**Arabidopsis thaliana BZIP16 (bZIP transcription factor 16)**

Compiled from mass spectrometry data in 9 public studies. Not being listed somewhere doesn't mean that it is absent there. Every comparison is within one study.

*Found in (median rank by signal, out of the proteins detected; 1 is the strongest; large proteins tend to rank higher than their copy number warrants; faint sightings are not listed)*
  whole plant	rank 3200 of 10000 (1 study)
  seedling	rank 4100 of 6500 (2 studies, 4000 to 4100)

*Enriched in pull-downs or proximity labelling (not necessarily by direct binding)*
  anti-GFP pull-downs from leaves of adult Arabidopsis thaliana plants inoculated with Pseudomonas syringae pv. tomato DC3000 hrcC-; YFP-RH3 pull-down vs untransformed control, Pst DC3000 hrcC- inoculated: 11× (n=3)
  streptavidin pull-downs from 5-day-old Arabidopsis thaliana seedlings; nuclear TurboID-YFP-NLS vs wild type, both with 50 µM biotin for 3 h: quantified only in nuclear TbID 3 h (n=3)
  streptavidin pull-downs from 10-day-old Arabidopsis thaliana seedlings; ACINUSΔRSB-TurboID vs TurboID-YFP control: 2.9× (n=3)
  streptavidin pull-downs from 10-day-old Arabidopsis thaliana seedlings; PININ-TurboID vs TurboID-YFP control: quantified only in PININ-TurboID (n=3)
  streptavidin pull-downs from one-week-old Arabidopsis thaliana seedlings; CRWN2-TurboID pull-down vs wild-type control: quantified only in CRWN2 bait (n=3)
  streptavidin pull-downs from one-week-old Arabidopsis thaliana seedlings; CRWN3-TurboID pull-down vs wild-type control: quantified only in CRWN3 bait (n=3)
  streptavidin pull-downs from biotin-treated Arabidopsis thaliana seedlings expressing TurboID fusions; ACINUS ΔRSB-TurboID pull-down vs YFP-TurboID control: 3.2× (n=3)

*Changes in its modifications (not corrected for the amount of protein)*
  S152 phosphorylation (Q501B2): Arabidopsis thaliana suspension cell cultures; phosphate vs phosphite: 3.3× higher (n=3)
  S155 phosphorylation (Q501B2): Arabidopsis thaliana suspension cell cultures; phosphate vs phosphate-starved: 6.3× higher (n=4)
  S155 phosphorylation (Q501B2): Arabidopsis thaliana suspension cell cultures; phosphate vs phosphite: 4.8× higher (n=3)
  T160 phosphorylation (Q501B2): Arabidopsis thaliana suspension cell cultures; phosphate vs phosphate-starved: 2.4× higher (n=4)
  T160 phosphorylation (Q501B2): Arabidopsis thaliana suspension cell cultures; phosphate vs phosphite: 4.2× higher (n=3)